# Homo sapiens C1orf43 – Protein C1orf43

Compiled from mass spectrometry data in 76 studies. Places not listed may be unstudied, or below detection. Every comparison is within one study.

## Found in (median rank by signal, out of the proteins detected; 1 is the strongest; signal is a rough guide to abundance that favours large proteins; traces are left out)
* Panc 10.05 cells	rank 2100 of 5500 (1 study)
* MD55A3 cells	rank 3400 of 7700 (1 study)
* PANC-1 cells	rank 3700 of 8400 (1 study)
* NB1 cells	rank 3800 of 6700 (1 study)
* white matter	rank 3900 of 6900 (1 study)
* VL-17A cells	rank 3700 of 6100 (1 study)
* adrenal gland	rank 3800 of 6300 (1 study)
* left ventricle	rank 4100 of 6700 (2 studies, 3700 to 4400)
* MCF7 cells	rank 4600 of 8600 (3 studies, 4500 to 5900)
* SEM cells	rank 4500 of 8100 (1 study)
* HCT116 cells	rank 4800 of 8800 (2 studies, 3200 to 6300)
* CD4+ T cells	rank 4500 of 7700 (1 study)
* HCCLM3 cells	rank 4000 of 5800 (1 study)
* LM2 cells	rank 4600 of 7100 (1 study)
* HepG2 cells	rank 5100 of 8200 (2 studies, 4700 to 5400)
* LNCaP cells	rank 5300 of 8800 (1 study)
* HEK293 cells	rank 5300 of 9000 (3 studies, 2500 to 6400)
* 22Rv1 cells	rank 4900 of 7300 (1 study)
* Merkel cell carcinoma xenograft tumor (Homo sapiens with Mus musculus)	rank 5900 of 11000 (1 study)
* embryonic stem cells	rank 4900 of 7200 (1 study)
* prefrontal cortex	rank 5500 of 8500 (1 study)
* Huh7 cells	rank 5700 of 9000 (4 studies, 5100 to 6800)
* iPSC-derived cardiomyocytes	rank 6400 of 11000 (1 study)
* 1321N1 cells	rank 6600 of 11000 (1 study)
* Flp-In T-REx 293 cells	rank 5800 of 8300 (1 study)
* D283 Med cells	rank 6300 of 9600 (1 study)
* HT-1080 cells	rank 6200 of 8900 (1 study)
* kidney tubular epithelial cells	rank 6400 of 9200 (1 study)
* LS180 cells	rank 6900 of 11000 (1 study)
* SK-MEL-28 cells	rank 7000 of 11000 (1 study)
* SH-SY5Y cells	rank 6500 of 9400 (3 studies, 6400 to 6600)
* MDA-MB-468 cells	rank 7500 of 11000 (1 study)

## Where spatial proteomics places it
* endoplasmic reticulum	HEK293 cells, THP-1 cells
* nuclear outer membrane-endoplasmic reticulum membrane network	HEK293 cells

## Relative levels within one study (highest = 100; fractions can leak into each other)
* prostate cancer cell lines 100, central nervous system cancer cell lines 89, biliary tract cancer cell lines 86, bone cancer cell lines 82, down to haematopoietic and lymphoid cancer cell lines 48
* HCC1419 cells 100, T47D cells 79, MCF7 cells 59, SUM149PT cells 55, down to CAL-51 cells 48
* Panc 10.05 cells 100, PANC-1 cells 4, HPAC cells 1, SW1990 cells 1
* fractions of HEK293T cells: REEP5-positive ER membrane vesicles 100, microsomes 16, whole 6

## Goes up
* human 22Rv1 prostate cancer cells vs human RWPE-1 benign prostate epithelial cells | 22Rv1 prostate cancer cells vs benign RWPE-1 cells, both in MEM | quantified only in 22Rv1 (n=3)
* human clear cell renal cell carcinoma (ccRCC) cell line cells | STBD1 siRNA knockdown vs control siRNA | 2.5× (n=3)
* cultured human cells (FamC set) | Torin plus ATR inhibitor vs Torin alone | 1.3× (n=4)
* human HEK293T cells | chronic heat stress 39 °C for 4 days vs 37 °C, wild type | 1.6× (n=3)
* human HMC3 microglial cells | Torin2 (24 h) vs DMSO | 1.6× (n=3)
* human HT-1080 fibrosarcoma cells | elesclomol with CuCl2 vs vehicle (DMSO) | 1.4× (n=3)
* human HT29 colorectal cancer cells | PHD2 and GSTP1 double knockout vs control | 1.6× (n=3)
* human Huh7 cells | 10 µM DUBTAC A1 (48 h) vs DMSO | 1.5× (n=3)
* H9 human embryonic stem cells differentiating into induced neurons by NGN2 induction | day 4 vs day 0 of neuronal differentiation | 1.4× (n=2)
* H9 human embryonic stem cells differentiating into induced neurons by NGN2 induction | day 8 vs day 0 of neuronal differentiation | 1.3× (n=2)
* H9 human embryonic stem cells differentiating into induced neurons by NGN2 induction | day 10 vs day 0 of neuronal differentiation | 1.5× (n=2)
* H9 human embryonic stem cells differentiating into induced neurons by NGN2 induction | day 12 vs day 0 of neuronal differentiation | 1.6× (n=2)
* human KOLF2.1J iPSCs differentiated into neurons in culture | day 21 of neuronal differentiation vs undifferentiated iPSCs | 4.4× (n=5)
* human Ff-I01 iPSCs differentiated into hepatocyte-like cells in 2D culture | day 7 of differentiation vs day 0 iPSCs | 1.7× (n=3)
* human Ff-I01 iPSCs differentiated into hepatocyte-like cells in 2D culture | day 9 of differentiation vs day 0 iPSCs | 1.7× (n=3)
* human Ff-I01 iPSCs differentiated into hepatocyte-like cells in 2D culture | day 11 of differentiation vs day 0 iPSCs | 2× (n=3)
* human Ff-I01 iPSCs differentiated into hepatocyte-like cells in 2D culture | day 13 of differentiation vs day 0 iPSCs | 3.1× (n=3); this study has 2 more such comparisons
* human KM-12 colorectal cancer cells | 100 nM CG-428 (2 h) vs DMSO | 1.5× (n=3)
* human MCF7 breast cancer cells | long-term estrogen-deprived (LTED) cells in their own estrogen-free medium vs parental cells in normal medium | 1.7× (n=3)
* human MCF7 breast cancer cells | long-term estrogen deprivation vs parental regular medium | 8.5× (n=3)
* human OPM2 multiple myeloma cells | 3 nM carfilzomib (16 h) vs DMSO | 1.9× (n=3)
* human ReNcell neural stem cells differentiated into neurons | day 8 vs day 0 of neuronal induction, 2D culture | 1.9× (n=2)
* human ReNcell neural stem cells differentiated into neurons | day 18 vs day 0 of neuronal induction, 2D culture | 1.7× (n=2)
* human SU-DHL-6 diffuse large B cell lymphoma cells | DOT1L inhibitor plus EZH2 inhibitor vs DMSO | 1.6× (n=4)
* human UM-Chor1 chordoma cells expressing Cas9 | TBXT-inhibiting DARPin D4 vs control DARPin E3_5, both with non-targeting sgRNA | 2.3× (n=3)
* human UM-Chor1 chordoma cells expressing Cas9 | TBXT-inhibiting DARPin D4 vs control DARPin E3_5, both with IGFBP3 knockout | 1.6× (n=3)

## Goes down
* human HEK293 cells | BI03058451 (1 µM, 24 h) vs DMSO | 1.9× (n=3)
* human HEK293 cells | cycloheximide (100 µg/ml, 24 h) vs DMSO | 2.1× (n=3)
* human HEK293 cells | CC-885 (1 µM, 24 h) vs DMSO | 2.1× (n=3)
* human HEK cells with inducible His-tagged SPG7 | doxycycline-induced SPG7 E409Q vs uninduced (DMSO) | 1.9× (n=5)
* human IMR90 lung fibroblasts | replicative senescent vs proliferative cells | 1.5× (n=4)
* induced hepatocytes differentiated from human iPSCs in culture vs human induced pluripotent stem cells | induced hepatocytes vs iPSCs, both control | quantified only in iPSC control (n=5)
* human induced pluripotent stem cells 201B7 vs human dermal fibroblasts HDF1388 in culture | iPSC 201B7 vs parental dermal fibroblasts | 1.5× (n=3)
* human iPSC-derived endothelial cells vs human induced pluripotent stem cells | iPSC-derived endothelial cells (day 21) vs undifferentiated iPSCs | quantified only in iPSC (n=3)
* human LNCaP cells | compound T (48 h) vs DMSO | 2.9× (n=3)
* human NCI-H1944 lung adenocarcinoma cells | IFN-γ (24 h) vs no IFN-γ, both with negative control siRNA | 1.6× (n=3)
* human NCI-H1944 lung adenocarcinoma cells | IFN-γ (24 h) vs no IFN-γ, both with PTP4A1 siRNA | 1.8× (n=3)
* human SK-N-BE2 neuroblastoma cells expressing Cas9 | MPP8 knockout vs non-targeting control | quantified only in NTC control (n=3)
* PMA-differentiated human THP-1 macrophages | MVA infection (4 h) vs mock-infected (4 h) | 2.2× (n=2)
* PMA-differentiated human THP-1 macrophages | MVA infection (12 h) vs mock-infected (12 h) | 3.1× (n=2)
* PMA-differentiated human THP-1 macrophages | MVA infection with cytosine arabinoside (12 h) vs mock-infected (12 h) | 3.8× (n=2)
* PMA-differentiated human THP-1 macrophages | heat-inactivated MVA (12 h) vs mock-infected (12 h) | 1.6× (n=2)

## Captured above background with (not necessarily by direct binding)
* anti-Strep pull-downs from human HEK293 Flp-In T-REx cells inducibly expressing SH-tagged bait | SH-SZT2 pull-down (starved) vs SH-GFP pull-down | quantified only in SZT2 starved (n=6)
* GFP-Trap pull-downs from human HEK293 cells overexpressing EGFP-tagged constructs | EGFP-MAST1 truncation mast27 pull-down vs EGFP alone | quantified only in MAST1 trunc 27 (n=3)
* GFP-Trap pull-downs from human HEK293 cells overexpressing EGFP-tagged constructs | EGFP-MAST1 truncation mast116 pull-down vs EGFP alone | quantified only in MAST1 trunc 116 (n=3)
* GFP-Trap pull-downs from human HEK293 cells overexpressing EGFP-tagged constructs | EGFP-MAST1 truncation mast168 pull-down vs EGFP alone | quantified only in MAST1 trunc 168 (n=3)
* streptavidin pull-downs from ER membrane fractions of human HEK293T cells treated with oleic acid | TurboID-TMEM120A vs TurboID-NES | 6.7× (n=3)
* streptavidin pull-downs of miniTurbo proximity labelling in human KBM7 cells | APH1A-miniTurbo pull-down vs GFP-miniTurbo, both DMSO | 2.6× (n=3)
* BioID proximity-labelled proteins from human T-REx HEK293 cells | NS4A BioID vs negative control | 10× (n=4)

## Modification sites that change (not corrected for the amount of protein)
* S211 phosphorylation (Q9BWL3): human PANC-1 pancreatic carcinoma cells | vvDD-IL2 vaccinia virus infection vs mock | 1.4× higher (n=4)
* Y223 phosphorylation (Q9BWL3): human ML-1 cells | 10% serum (10 min) vs untreated | 1.5× lower (n=4)